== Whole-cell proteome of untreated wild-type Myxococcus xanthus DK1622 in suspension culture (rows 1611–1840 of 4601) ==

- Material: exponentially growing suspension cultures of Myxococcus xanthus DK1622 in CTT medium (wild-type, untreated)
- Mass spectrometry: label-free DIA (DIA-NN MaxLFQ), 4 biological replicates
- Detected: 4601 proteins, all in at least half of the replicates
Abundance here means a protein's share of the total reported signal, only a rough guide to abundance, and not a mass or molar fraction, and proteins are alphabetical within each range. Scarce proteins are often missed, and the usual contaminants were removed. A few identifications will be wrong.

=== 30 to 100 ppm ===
- acp (Acyl carrier protein)
- apt (Adenine phosphoribosyltransferase)
- argB (Acetylglutamate kinase)
- asgA (A-signal transduction regulator AsgA)
- cheB2 (Protein-glutamate methylesterase/protein-glutamine glutaminase 2)
- cysI (Sulfite reductase [NADPH] hemoprotein beta-component)
- cysN (Sulfate adenylyltransferase subunit 1)
- dapF (Diaminopimelate epimerase)
- dpp4 (Dipeptidyl peptidase IV)
- folD2 (Bifunctional protein FolD 2)
- frgA (FrgA protein)
- frgC (Sigma-54 dependent DNA-binding response regulator FrgC)
- ftsY (Signal recognition particle receptor FtsY)
- gatB (Aspartyl/glutamyl-tRNA(Asn/Gln) amidotransferase subunit B)
- glgB (1,4-alpha-glucan branching enzyme GlgB)
- hemA (Glutamyl-tRNA reductase)
- hmuV (Hemin import ATP-binding protein HmuV)
- hscB (Co-chaperone protein HscB homolog)
- hsfB (Response regulator/sensor histidine kinase HsfB)
- ligA (DNA ligase)
- livG (Branched chain amino acid ABC transporter, ATP-binding protein)
- lolD (Lipoprotein-releasing system ATP-binding protein LolD)
- lpxB (Lipid-A-disaccharide synthase)
- malQ (4-alpha-glucanotransferase)
- moeA (Molybdopterin biosynthesis MoeA protein)
- mug (G/U mismatch-specific DNA glycosylase)
- murG (UDP-N-acetylglucosamine--N-acetylmuramyl-(pentapeptide) pyrophosphoryl-undecaprenol N-acetylglucosamine transferase)
- mvaS (Hydroxymethylglutaryl-CoA synthase)
- MXAN_0085 (Uncharacterized protein)
- MXAN_0219 (Alginate export domain-containing protein)
- MXAN_0289 (Putative membrane protein)
- MXAN_0315 (Suppressor of fused-like domain-containing protein)
- MXAN_0350 (Putative membrane protein)
- MXAN_0359 (Type 4 pilus biogenesis operon protein)
- MXAN_0390 (4-hydroxy-4-methyl-2-oxoglutarate aldolase)
- MXAN_0562 (Phosphate-selective porin O and P)
- MXAN_0658 (DUF2378 family protein)
- MXAN_0687 (Ferric siderophore ABC transporter, periplasmic ferric siderophore-binding protein)
- MXAN_0761 (Thioesterase-like protein)
- MXAN_0776 (von Willebrand factor type A domain protein)
- MXAN_0821 (TonB family protein)
- MXAN_0871 (Putative serine/threonine protein kinase)
- MXAN_0987 (N-acetylmuramoyl-L-alanine amidase, family 2)
- MXAN_1026 (Glycosyl transferase, group 1 family protein)
- MXAN_1034 (Conserved domain protein)
- MXAN_1105 (CRM domain-containing protein)
- MXAN_1160 (Asparaginase family protein)
- MXAN_1263 (Uncharacterized protein)
- MXAN_1302 (Lipoprotein)
- MXAN_1312 (Water stress and hypersensitive response domain-containing protein)
- MXAN_1477 (Lipoprotein)
- MXAN_1493 (Uncharacterized protein)
- MXAN_1547 (ABC transporter, ATP-binding protein)
- MXAN_1573 (AMP-binding enzyme)
- MXAN_1599 (Putative methyltransferase)
- MXAN_1613 (Uncharacterized protein)
- MXAN_1924 (Dihydrolipoamide acetyltransferase)
- MXAN_1943 (Amine oxidase domain-containing protein)
- MXAN_1945 (Polysaccharide deacetylase domain protein)
- MXAN_1973 (Cobalamin-independent methionine synthase MetE C-terminal/archaeal domain-containing protein)
- MXAN_1986 (Nucleoside triphosphate pyrophosphatase)
- MXAN_2005 (Non-canonical purine NTP pyrophosphatase)
- MXAN_2022 (UPF0301 protein MXAN_2022)
- MXAN_2043 (Nucleotidyltransferase family protein)
- MXAN_2064 (Hydrolase, carbon-nitrogen family)
- MXAN_2082 (RNA methyltransferase, TrmH family)
- MXAN_2099 (Immunity MXAN-0049 protein domain-containing protein)
- MXAN_2285 (Acetyl-CoA hydrolase/transferase family protein)
- MXAN_2359 (Glycosyl transferase, group 2 family protein)
- MXAN_2409 (SnoaL-like domain-containing protein)
- MXAN_2422 (TolB protein protein)
- MXAN_2444 (Flagellar hook-length control protein-like C-terminal domain-containing protein)
- MXAN_2455 (Uncharacterized protein)
- MXAN_2503 (General secretion pathway protein M)
- MXAN_2516 (Sigma-54 dependent DNA-binding response regulator)
- MXAN_2528 (PilZ domain-containing protein)
- MXAN_2562 (Outer membrane protein beta-barrel domain-containing protein)
- MXAN_2568 (Hydrolase, NUDIX family)
- MXAN_2622 (DUF2071 domain-containing protein)
- MXAN_2624 (Putative lipoprotein)
- MXAN_2641 (Pyridoxal phosphate homeostasis protein)
- MXAN_2649 (PilZ domain-containing protein)
- MXAN_2658 (Type II/IV secretion system protein)
- MXAN_2680 (Serine/threonine protein kinase)
- MXAN_2698 (Enoyl-CoA hydratase/isomerase family protein)
- MXAN_2707 (AMIN domain-containing protein)
- MXAN_2722 (Putative lipoprotein)
- MXAN_2748 (Class II glutamine amidotransferase domain protein)
- MXAN_2793 (Putative lipoprotein)
- MXAN_2850 (Conserved domain protein)
- MXAN_2860 (DUF885 domain-containing protein)
- MXAN_2897 (FtsH ternary system domain-containing protein)
- MXAN_2947 (Isochorismatase family protein)
- MXAN_2989 (ATPase, AAA family)
- MXAN_3016 (Putative chaperone protein DnaK)
- MXAN_3019 (MaoC domain protein)
- MXAN_3053 (Uncharacterized protein)
- MXAN_3083 (Social motility and stimulation tgl protein)
- MXAN_3113 (FruC protein)
- MXAN_3134 (GAF domain-containing protein)
- MXAN_3189 (Uncharacterized protein)
- MXAN_3282 (PUA domain-containing protein)
- MXAN_3288 (Glycerol-3-phosphate 1-O-acyltransferase)
- MXAN_3329 (Tetratricopeptide repeat protein)
- MXAN_3349 (DnaJ domain protein)
- MXAN_3383 (Uncharacterized protein)
- MXAN_3454 (2-oxo acid dehydrogenase acyltransferase catalytic domain protein)
- MXAN_3461 (Oxidoreductase, short chain dehydrogenase/reductase family)
- MXAN_3476 (StkC)
- MXAN_3495 (Fatty acid desaturase family protein)
- MXAN_3523 (Putative shikimate 5-dehydrogenase)
- MXAN_3550 (Chromosome segregation protein SMC)
- MXAN_3602 (Putative endonuclease Z1 domain-containing protein)
- MXAN_3606 (Histidine kinase)
- MXAN_3636 (Non-ribosomal peptide synthetase)
- MXAN_3643 (Non-ribosomal peptide synthase MxcG)
- MXAN_3647 (2,3-dihydro-2,3-dihydroxybenzoate dehydrogenase)
- MXAN_3716 (Uncharacterized protein)
- MXAN_3719 (Mce family protein)
- MXAN_3756 (Tim44-like domain-containing protein)
- MXAN_3879 (Sensory box sensor histidine kinase/response regulator)
- MXAN_3902 (Uncharacterized protein)
- MXAN_3921 (Cytochrome c family protein)
- MXAN_4020 (Sigma-54 dependent transcriptional regulator, Fis family)
- MXAN_4043 (Putative sensor histidine kinase)
- MXAN_4046 (PrkA AAA domain-containing protein)
- MXAN_4055 (Uncharacterized protein)
- MXAN_4069 (ThiFdomain/MoeZ/MoeB domain protein)
- MXAN_4097 (D-alanine--D-alanine ligase)
- MXAN_4145 (Radical SAM domain protein)
- MXAN_4161 (Acetyltransferase, GNAT family)
- MXAN_4192 (4'-phosphopantetheinyl transferase family protein)
- MXAN_4232 (Response regulator)
- MXAN_4281 (Uncharacterized protein)
- MXAN_4296 (Non-ribosomal peptide synthetase)
- MXAN_4298 (Polyketide synthase type I)
- MXAN_4305 (Amino acid adenyltransferase)
- MXAN_4335 (Hydrolase, NUDIX family)
- MXAN_4358 (Pirin family protein)
- MXAN_4402 (Non-ribosomal peptide synthetase)
- MXAN_4429 (NAD(P)H quinone oxidoreductase, PIG3 family)
- MXAN_4435 (Saccharopine dehydrogenase NADP binding domain-containing protein)
- MXAN_4447 (Tetratricopeptide repeat protein)
- MXAN_4456 (Thioesterase family protein)
- MXAN_4480 (DNA-binding protein)
- MXAN_4526 (Polyketide synthase type I)
- MXAN_4530 (Polyketide synthase type I)
- MXAN_4562 (HAMP domain protein)
- MXAN_4573 (DEAD/DEAH box helicase)
- MXAN_4577 (TIGR02265 family protein)
- MXAN_4589 (PEGA domain-containing protein)
- MXAN_4598 (Non-ribosomal peptide synthase)
- MXAN_4619 (Glycosyl transferase, group 2 family protein)
- MXAN_4621 (Glycosyl transferase family protein)
- MXAN_4632 (Putative lipoprotein)
- MXAN_4678 (ATPase, AAA family)
- MXAN_4747 (Putative lipoprotein)
- MXAN_4815 (Ribosome hibernation promoting factor)
- MXAN_4833 (Uncharacterized protein)
- MXAN_4968 (Uncharacterized protein)
- MXAN_5020 (3-hydroxy-3-methylglutaryl coenzyme A reductase)
- MXAN_5046 (Uncharacterized protein)
- MXAN_5097 (M20 (Carboxypeptidase Ss1) subfamily protein)
- MXAN_5156 (Pesticin C-terminal domain-containing protein)
- MXAN_5277 (DUF3943 domain-containing protein)
- MXAN_5323 (Heat shock protein 70 family protein)
- MXAN_5334 (Conserved domain protein)
- MXAN_5467 (Metallophosphoesterase)
- MXAN_5484 (Uncharacterized protein)
- MXAN_5575 (Nicotinate phosphoribosyltransferase)
- MXAN_5580 (Chromosome segregation protein SMC)
- MXAN_5598 (OmpA domain protein)
- MXAN_5634 (Putative membrane protein)
- MXAN_5665 (VWFA domain-containing protein)
- MXAN_5680 (Putative sigma-54 dependent transcriptional regulator)
- MXAN_5688 (Response regulator)
- MXAN_5697 (Uncharacterized protein)
- MXAN_5722 (DUF3006 domain-containing protein)
- MXAN_5766 (TPR domain protein)
- MXAN_5770 (GTPase)
- MXAN_5811 (MttA/Hcf106 family domain protein)
- MXAN_5813 (Zinc finger/thioredoxin putative domain-containing protein)
- MXAN_5828 (SpoVR-like protein)
- MXAN_5830 (TIGR02265 family protein)
- MXAN_5850 (NAD dependent epimerase/dehydratase family protein)
- MXAN_5885 (2-hydroxychromene-2-carboxylate isomerase family protein)
- MXAN_5911 (Penicillin-binding protein, 1A family)
- MXAN_5950 (HD domain protein)
- MXAN_5971 (DNA gyrase, B subunit, truncated)
- MXAN_5988 (Thermostable carboxypeptidase 1)
- MXAN_6015 (Histidine kinase)
- MXAN_6190 (Transporter, solute:sodium symporter (SSS) family)
- MXAN_6270 (Invertase recombinase-like protein)
- MXAN_6419 (Tetratricopeptide repeat protein)
- MXAN_6461 (RNA polymerase sigma-70 factor, ECF subfamily)
- MXAN_6627 (Response regulator)
- MXAN_6639 (Chalcone/stilbene synthase family protein)
- MXAN_6641 (Uncharacterized protein)
- MXAN_6649 (Uncharacterized protein)
- MXAN_6747 (Tetratricopeptide repeat protein)
- MXAN_6811 (Peptidase, S9A (Prolyl oligopeptidase) subfamily)
- MXAN_6832 (EcsC family protein)
- MXAN_6920 (Protozoan/cyanobacterial globin family protein)
- MXAN_6922 (Lipoprotein)
- MXAN_6947 (Putative chemotaxis protein, CheW)
- MXAN_6950 (Methyl-accepting chemotaxis protein)
- MXAN_6961 (PBS lyase HEAT-like repeat protein)
- MXAN_7027 (Histidine kinase)
- MXAN_7048 (DUF1444 domain-containing protein)
- MXAN_7127 (FG-GAP repeat protein)
- MXAN_7159 (Bacterial lipid A biosynthesis acyltransferase)
- MXAN_7179 (Putative lipoprotein)
- MXAN_7339 (SlyX-like protein)
- MXAN_7348 (SnoaL-like domain-containing protein)
- MXAN_7351 (Lipoprotein)
- MXAN_7356 (ATPase, AAA family)
- MXAN_7451 (Glycosyl transferase, WecB/TagA/CpsF family)
- nth (Endonuclease III)
- otsAB (Alpha,alpha-trehalose-phosphate synthase/trehalose-phosphatase)
- panB (3-methyl-2-oxobutanoate hydroxymethyltransferase)
- pcrA (DNA helicase)
- pyrD (Dihydroorotate dehydrogenase (quinone))
- recJ (Single-stranded-DNA-specific exonuclease RecJ)
- relA (GTP pyrophosphokinase)
- ruvC (Crossover junction endodeoxyribonuclease RuvC)
- selD (Selenide, water dikinase)
- tdk (Thymidine kinase)
- tgt (Queuine tRNA-ribosyltransferase)
- topA (DNA topoisomerase 1)
- trpF (N-(5'-phosphoribosyl)anthranilate isomerase)